**Solute carrier family 25 member 51b (slc25a51b), Danio rerio [E7F6T6]**

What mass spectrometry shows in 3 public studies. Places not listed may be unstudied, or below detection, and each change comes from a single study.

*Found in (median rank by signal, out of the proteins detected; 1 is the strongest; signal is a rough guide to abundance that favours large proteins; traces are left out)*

* embryo; no. 1300 of 3800 (1 study)
* liver; no. 3300 of 5200 (1 study)
* PAC2 cells; no. 4400 of 6400 (1 study)